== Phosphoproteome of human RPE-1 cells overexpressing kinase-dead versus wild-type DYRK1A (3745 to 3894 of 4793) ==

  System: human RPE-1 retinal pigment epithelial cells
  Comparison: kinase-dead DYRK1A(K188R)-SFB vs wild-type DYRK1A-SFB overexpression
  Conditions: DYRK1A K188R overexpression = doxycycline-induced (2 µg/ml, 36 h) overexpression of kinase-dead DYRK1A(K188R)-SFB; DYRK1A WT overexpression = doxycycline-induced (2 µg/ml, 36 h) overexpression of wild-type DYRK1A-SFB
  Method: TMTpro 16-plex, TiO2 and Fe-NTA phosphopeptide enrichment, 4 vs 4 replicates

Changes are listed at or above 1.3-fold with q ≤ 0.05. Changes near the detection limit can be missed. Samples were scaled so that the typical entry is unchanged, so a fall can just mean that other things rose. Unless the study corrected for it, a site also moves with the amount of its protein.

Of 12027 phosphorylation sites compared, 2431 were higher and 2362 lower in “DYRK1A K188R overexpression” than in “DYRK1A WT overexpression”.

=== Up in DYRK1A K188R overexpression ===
Gene	Residue	Protein id	Name	Fold
MACF1	S4521	Q9UPN3	Microtubule-actin cross-linking factor 1, isoforms 1/2/3/4/5	1.5×
POGZ	S28	Q7Z3K3	Pogo transposable element with ZNF domain	1.5×
NRP1	T919	O14786	Neuropilin-1	1.5×
CUX1	S1337	P39880	Homeobox protein cut-like 1	1.5×
SETD8	S50	C9JKQ0	N-lysine methyltransferase SETD8	1.5×
PRRC2B	S166	Q5JSZ5	Protein PRRC2B	1.5×
PNPLA2	S404	Q96AD5	Patatin-like phospholipase domain-containing protein 2	1.5×
HNRNPA2B1	S324	P22626	Heterogeneous nuclear ribonucleoproteins A2/B1	1.5×
PKD2	S151	Q13563	Polycystin-2	1.5×
SPAG9	S593	O60271	C-Jun-amino-terminal kinase-interacting protein 4	1.5×
EXOSC2	S175	Q13868	Exosome complex component RRP4	1.5×
MAP7D1	S496	Q3KQU3	MAP7 domain-containing protein 1	1.5×
GLYR1	S130	Q49A26	Cytokine-like nuclear factor N-PAC	1.5×
ISCU	S29	Q9H1K1	Iron-sulfur cluster assembly enzyme ISCU, mitochondrial	1.5×
ASXL2	S156	Q76L83	Putative Polycomb group protein ASXL2	1.5×
AGFG1	T177	P52594	Arf-GAP domain and FG repeat-containing protein 1	1.5×
GTF2I	S207	P78347	General transcription factor II-I	1.5×
KIF21A	S1239	Q7Z4S6	Kinesin-like protein KIF21A	1.5×
GIGYF1	S230	O75420	GRB10-interacting GYF protein 1	1.5×
ZNF451	S838	Q9Y4E5	Zinc finger protein 451	1.5×
CEBPZ	S959	Q03701	CCAAT/enhancer-binding protein zeta	1.5×
WNK1	S2370	Q9H4A3	Serine/threonine-protein kinase WNK1	1.5×
SLC35B2	S427	Q8TB61	Adenosine 3'-phospho 5'-phosphosulfate transporter 1	1.5×
ZNF217	S848	O75362	Zinc finger protein 217	1.5×
VIM	T436	P08670	Vimentin	1.5×
ANKRD26	S489	Q9UPS8	Ankyrin repeat domain-containing protein 26	1.5×
NF1	S465	P21359	Neurofibromin	1.5×
ARNTL2	S517	H0Y5R1	Aryl hydrocarbon receptor nuclear translocator-like protein 2	1.5×
AGAP1	T836	Q9UPQ3	Arf-GAP with GTPase, ANK repeat and PH domain-containing protein 1	1.5×
ATF7IP	S477	Q6VMQ6	Activating transcription factor 7-interacting protein 1	1.5×
AFF4	S706	Q9UHB7	AF4/FMR2 family member 4	1.5×
NUP214	S970	P35658	Nuclear pore complex protein Nup214	1.5×
COPS8	S175	Q99627	COP9 signalosome complex subunit 8	1.5×
KAT7	S99	O95251	Histone acetyltransferase KAT7	1.5×
PHF3	S1614	Q92576	PHD finger protein 3	1.5×
NUP93	S72	Q8N1F7	Nuclear pore complex protein Nup93	1.5×
MIOS	S766	Q9NXC5	GATOR2 complex protein MIOS	1.5×
AHDC1	S1095	Q5TGY3	Transcription factor Gibbin	1.5×
FOXP4	S554	Q8IVH2	Forkhead box protein P4	1.5×
VIM	S29	P08670	Vimentin	1.5×
FIP1L1	S259	Q6UN15	Pre-mRNA 3'-end-processing factor FIP1	1.5×
GIGYF1	S137	O75420	GRB10-interacting GYF protein 1	1.5×
TTC28	S28	Q96AY4	Tetratricopeptide repeat protein 28	1.5×
MDC1	S793	Q14676	Mediator of DNA damage checkpoint protein 1	1.5×
CEP192	S2110	Q8TEP8	Centrosomal protein of 192 kDa	1.5×
NASP	S321	P49321	Nuclear autoantigenic sperm protein	1.5×
VIM	S72	P08670	Vimentin	1.5×
POR	S63	P16435	NADPH--cytochrome P450 reductase	1.5×
C17orf75	S395	J9JIC5	Protein Njmu-R1	1.5×
NPHP3	S73	Q7Z494	Nephrocystin-3	1.5×
WIZ	S1146	O95785	Protein Wiz	1.5×
CANT1	S21	Q8WVQ1	Soluble calcium-activated nucleotidase 1	1.5×
NRP1	S918	O14786	Neuropilin-1	1.5×
PSD3	S387	Q9NYI0	PH and SEC7 domain-containing protein 3	1.5×
ENSA	S109	O43768	Alpha-endosulfine	1.5×
TLE3	T296	Q04726	Transducin-like enhancer protein 3	1.5×
PPP1R10	S247	Q96QC0	Serine/threonine-protein phosphatase 1 regulatory subunit 10	1.5×
ERCC6L	S810	Q2NKX8	DNA excision repair protein ERCC-6-like	1.5×
USP13	S630	Q92995	Ubiquitin carboxyl-terminal hydrolase 13	1.5×
PDS5B	S1334	Q9NTI5	Sister chromatid cohesion protein PDS5 homolog B	1.5×
C2CD5	T314	Q86YS7	C2 domain-containing protein 5	1.5×
NOSIP	S138	Q9Y314	Nitric oxide synthase-interacting protein	1.5×
TNIP1	S403	Q15025	TNFAIP3-interacting protein 1	1.5×
PHF2	S905	O75151	Lysine-specific demethylase PHF2	1.5×
ZZEF1	S2444	O43149	Zinc finger ZZ-type and EF-hand domain-containing protein 1	1.5×
DPF2	S142	Q92785	Zinc finger protein ubi-d4	1.5×
PIK3C2A	S108	O00443	Phosphatidylinositol 4-phosphate 3-kinase C2 domain-containing subunit alpha	1.5×
KAT8	S348	Q9H7Z6	Histone acetyltransferase KAT8	1.5×
MCMBP	S298	Q9BTE3	Mini-chromosome maintenance complex-binding protein	1.5×
SIK3	S978	Q9Y2K2	Serine/threonine-protein kinase SIK3	1.5×
SRCAP	S2171	A0A0A0MS59	Helicase SRCAP	1.5×
SP4	S46	Q02446	Transcription factor Sp4	1.5×
TFE3	S568	P19532	Transcription factor E3	1.5×
KANK2	S540	Q63ZY3	KN motif and ankyrin repeat domain-containing protein 2	1.5×
MAP2	S821	P11137	Microtubule-associated protein 2	1.5×

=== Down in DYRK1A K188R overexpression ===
Symbol	Residue	Accession	Description	Fold
GPR176	S352	Q14439	G-protein coupled receptor 176	1.4×
SRCAP	S1600	A0A0A0MS59	Helicase SRCAP	1.4×
GIGYF1	S538	O75420	GRB10-interacting GYF protein 1	1.4×
C19orf66	S2	K7EMS9	UPF0515 protein C19orf66	1.4×
KCNK2	S348	O95069	Potassium channel subfamily K member 2	1.4×
SERINC1	S348	Q9NRX5	Serine incorporator 1	1.4×
IRS2	S736	Q9Y4H2	Insulin receptor substrate 2	1.4×
PPFIBP1	S1003	Q86W92	Liprin-beta-1	1.4×
LRCH1	T568	Q9Y2L9	Leucine-rich repeat and calponin homology domain-containing protein 1	1.4×
PFKFB3	S461	Q16875	6-phosphofructo-2-kinase/fructose-2,6-bisphosphatase 3	1.4×
MAP1A	S1069	P78559	Microtubule-associated protein 1A	1.4×
CLOCK	S427	O15516	Circadian locomoter output cycles protein kaput	1.4×
SSH2	T1422	Q76I76	Protein phosphatase Slingshot homolog 2	1.4×
BCLAF1	S648	Q9NYF8	Bcl-2-associated transcription factor 1	1.4×
RIC1	S1017	Q4ADV7	RAB6A-GEF complex partner protein 1	1.4×
DIDO1	S805	Q9BTC0	Death-inducer obliterator 1	1.4×
CUX1	S1496	P39880	Homeobox protein cut-like 1	1.4×
PEAK1	T1151	Q9H792	Inactive tyrosine-protein kinase PEAK1	1.4×
AATF	S153	Q9NY61	Protein AATF	1.4×
PKD2	S829	Q13563	Polycystin-2	1.4×
GPR176	S362	Q14439	G-protein coupled receptor 176	1.4×
SLC9A7	S545	Q96T83	Sodium/hydrogen exchanger	1.4×
TBC1D2B	S957	Q9UPU7	TBC1 domain family member 2B	1.4×
NOTCH2	S1708	Q04721	Neurogenic locus notch homolog protein 2	1.4×
C7orf50	S175	C9JQV0	Cholesin	1.4×
FOXS1	S138	O43638	Forkhead box protein S1	1.4×
IGLON5	S311	A6NGN9	IgLON family member 5	1.4×
SUGP2	S573	Q8IX01	SURP and G-patch domain-containing protein 2	1.4×
SOS1	S1275	Q07889	Son of sevenless homolog 1	1.4×
POLR3E	S162	Q9NVU0	DNA-directed RNA polymerase III subunit RPC5	1.4×
RC3H2	S1017	Q9HBD1	Roquin-2	1.4×
EPN1	S454	Q9Y6I3	Epsin-1	1.4×
VPS13C	S736	Q709C8	Intermembrane lipid transfer protein VPS13C	1.4×
PDE1C	S451	Q14123	Dual specificity calcium/calmodulin-dependent 3',5'-cyclic nucleotide phosphodiesterase 1C	1.4×
HNRNPA3	S358	P51991	Heterogeneous nuclear ribonucleoprotein A3	1.4×
LMO7	S1570	Q8WWI1	LIM domain only protein 7	1.4×
MYO9A	S1299	B2RTY4	Unconventional myosin-IXa	1.4×
EIF4ENIF1	S564	Q9NRA8	Eukaryotic translation initiation factor 4E transporter	1.4×
AKAP13	S2703	Q12802	A-kinase anchor protein 13	1.4×
NUP107	S37	P57740	Nuclear pore complex protein Nup107	1.4×
CHAMP1	T403	Q96JM3	Chromosome alignment-maintaining phosphoprotein 1	1.4×
PTPRM	S821	P28827	Protein-tyrosine-phosphatase	1.4×
NCKAP5L	S477	Q9HCH0	Nck-associated protein 5-like	1.4×
THRAP3	T487	Q9Y2W1	Thyroid hormone receptor-associated protein 3	1.4×
IRS2	S1100	Q9Y4H2	Insulin receptor substrate 2	1.4×
BLTP1	T3996	Q2LD37	Bridge-like lipid transfer protein family member 1	1.4×
LARP4B	S736	Q92615	La-related protein 4B	1.4×
DDX21	S121	Q9NR30	Nucleolar RNA helicase 2	1.4×
FIP1L1	S304	Q6UN15	Pre-mRNA 3'-end-processing factor FIP1	1.4×
TOX2	S199 and/or S201	Q96NM4	TOX high mobility group box family member 2	1.4×
TNRC18	S1857	O15417	Trinucleotide repeat-containing gene 18 protein	1.4×
IFI16	S153	Q16666	Gamma-interferon-inducible protein 16	1.4×
AKAP8	S328	O43823	A-kinase anchor protein 8	1.4×
NUP205	S1942	Q92621	Nuclear pore complex protein Nup205	1.4×
PCYT1A	S362	P49585	Choline-phosphate cytidylyltransferase A	1.4×
EMC2	T121	Q15006	ER membrane protein complex subunit 2	1.4×
HUWE1	T1905	Q7Z6Z7	E3 ubiquitin-protein ligase HUWE1	1.4×
NRBP1	T431	Q9UHY1	Nuclear receptor-binding protein	1.4×
PPIP5K2	S1016	O43314	Inositol hexakisphosphate and diphosphoinositol-pentakisphosphate kinase 2	1.4×
CHAMP1	S416	Q96JM3	Chromosome alignment-maintaining phosphoprotein 1	1.4×
ATG9A	S828	Q7Z3C6	Autophagy-related protein 9A	1.4×
PI4K2A	S468	Q9BTU6	Phosphatidylinositol 4-kinase type 2-alpha	1.4×
KSR1	S406	Q8IVT5	Kinase suppressor of Ras 1	1.4×
TMEM44	S472	Q2T9K0	Transmembrane protein 44	1.4×
LPAR1	S358	Q92633	Lysophosphatidic acid receptor 1	1.4×
AKAP13	S1565	Q12802	A-kinase anchor protein 13	1.4×
GRAMD1A	S267	Q96CP6	GRAM domain-containing protein 1A	1.4×
AHNAK	S5752	Q09666	Neuroblast differentiation-associated protein AHNAK	1.4×
BCLAF1	T341	Q9NYF8	Bcl-2-associated transcription factor 1	1.4×
RALGAPA1	S860	Q6GYQ0	Ral GTPase-activating protein subunit alpha-1	1.4×
AKAP11	S448	Q9UKA4	A-kinase anchor protein 11	1.4×
NUP88	T525	Q99567	Nuclear pore complex protein Nup88	1.4×
CDC42BPA	S1654	Q5VT25	Non-specific serine/threonine protein kinase	1.4×
PXN	S258	P49023	Paxillin	1.4×
NUFIP2	S212	Q7Z417	FMR1-interacting protein NUFIP2	1.4×